## Serine/threonine-protein kinase mTOR (Mtor) in Rattus norvegicus

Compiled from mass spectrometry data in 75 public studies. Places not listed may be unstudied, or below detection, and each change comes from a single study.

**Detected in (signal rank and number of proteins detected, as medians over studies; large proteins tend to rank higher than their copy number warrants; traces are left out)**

neurointermediate lobe of pituitary [no. 600 of 7400 (2 studies, 350 to 850)]
lateral septum [no. 630 of 3800 (1 study)]
Sertoli cells [no. 880 of 4400 (1 study)]
heart primordium [no. 1300 of 7200 (1 study)]
medial amygdala [no. 1100 of 4500 (1 study)]
primitive heart tube [no. 1400 of 7100 (1 study)]
medial prefrontal cortex [no. 1200 of 4500 (1 study)]
frontal cortex [no. 1300 of 5800 (2 studies, 680 to 2000)]
spinal cord [no. 1500 of 6200 (3 studies, 740 to 2100)]
nucleus accumbens [no. 1500 of 5900 (2 studies, 790 to 2300)]
cerebral cortex [no. 1300 of 3900 (1 study)]
prostate [no. 1400 of 3900 (1 study)]
hippocampus [no. 1500 of 4600 (8 studies, middle half 850 to 2200)]
INS-1 832/13 cells [no. 1300 of 3200 (1 study)]
INS-1 cells [no. 1600 of 5000 (1 study)]
cortical neurons [no. 1400 of 3300 (2 studies)]
left ventricle [no. 1800 of 5400 (1 study)]
left atrium [no. 1900 of 5600 (1 study)]
right atrium [no. 1900 of 5700 (1 study)]
biotube graft [no. 1100 of 1600 (1 study)]
right ventricle [no. 2000 of 5300 (1 study)]
PC12 cells [no. 1400 of 2900 (2 studies, 1100 to 1800)]
lung [no. 2400 of 7600 (2 studies, 2100 to 2600)]
neocortex [no. 1600 of 3300 (1 study)]
oligodendrocyte precursor cells [no. 1700 of 3400 (1 study)]
R28 cells [no. 2000 of 4200 (1 study)]
brain [no. 1700 of 3300 (8 studies, middle half 1400 to 2000)]
cerebellum molecular layer [no. 2200 of 5100 (1 study)]
heart left ventricle [no. 1800 of 3600 (2 studies, 1300 to 2400)]
cardiomyocyte-neuron co-culture [no. 1500 of 2500 (1 study)]
cerebellar white matter [no. 2200 of 4900 (1 study)]
submandibular gland [no. 2100 of 4700 (1 study)]
cardiomyocytes [no. 1800 of 3000 (3 studies, 870 to 1900)]
kidney [no. 2800 of 7300 (3 studies, 2300 to 3400)]
trigeminal ganglion [no. 2300 of 4800 (1 study)]
INS-1E cells [no. 3400 of 10000 (1 study)]
heart [no. 2300 of 4600 (5 studies, 780 to 2600)]
spermatocytes [no. 2200 of 4300 (1 study)]
RCS cells [no. 2000 of 3400 (1 study)]
liver [no. 2300 of 3900 (6 studies, 1200 to 3400)]
astrocytes [no. 2300 of 3700 (1 study)]
spermatids [no. 2500 of 4200 (1 study)]
cultured neuronal cells [no. 3100 of 6300 (1 study)]
NR8383 cells [no. 3100 of 6000 (1 study)]
glomerulus [no. 3300 of 6200 (1 study)]
kidney tubules [no. 3400 of 5900 (1 study)]
testis [no. 3500 of 5600 (1 study)]
bone marrow mesenchymal stromal cells [no. 5000 of 7300 (1 study)]

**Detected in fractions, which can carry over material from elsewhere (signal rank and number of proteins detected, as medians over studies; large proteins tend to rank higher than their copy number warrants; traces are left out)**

L6 myoblasts, membranes [no. 410 of 6200 (1 study)]
cultured neurons, membranes [no. 280 of 2300 (1 study)]
brain, synaptic vesicles [no. 450 of 3200 (1 study)]
frontal cortex, synaptosomes [no. 840 of 6700 (1 study)]
liver, microsomes [no. 1500 of 5400 (1 study)]
INS-1E cells, cytoplasm [no. 1700 of 6800 (1 study)]

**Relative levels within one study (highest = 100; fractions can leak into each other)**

fractions of INS-1E cells: cytoplasm 100, whole 37, nucleus 17, membranes 13

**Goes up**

ATG5 knockout vs wild type — rat PC12 cells (total cell lysate) — 1.7x (n=3)

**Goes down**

bronchopulmonary dysplasia model with vehicle vs sham — lungs of neonatal rats — quantified only in Sham (n=6)

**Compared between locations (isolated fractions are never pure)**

synaptic vesicle fraction vs synaptosome fraction — Rattus norvegicus brain — 3.4x higher (n=3)
cardiac fibroblasts vs cardiomyocytes — Rattus norvegicus — 1.7x lower (n=3)
cytoplasm vs total lysate — Rattus norvegicus INS-1E cells — 2.1x higher (n=3)
membrane fraction vs total lysate — Rattus norvegicus INS-1E cells — 3.4x lower (n=3)
nucleus vs total lysate — Rattus norvegicus INS-1E cells — 2.3x lower (n=3)

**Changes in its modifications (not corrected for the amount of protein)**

S1261 phosphorylation (P42346): DNP vs untreated — differentiated rat L6 myotubes — 8.6x higher (n=4)
S1261 phosphorylation (P42346): aripiprazole vs untreated — differentiated rat L6 myotubes — quantified only in aripiprazole (n=4)
S2478 phosphorylation (P42346): thapsigargin vs untreated — differentiated rat L6 myotubes — 2x higher (n=4)
S2481 phosphorylation (P42346): thapsigargin vs untreated — differentiated rat L6 myotubes — 2x higher (n=4)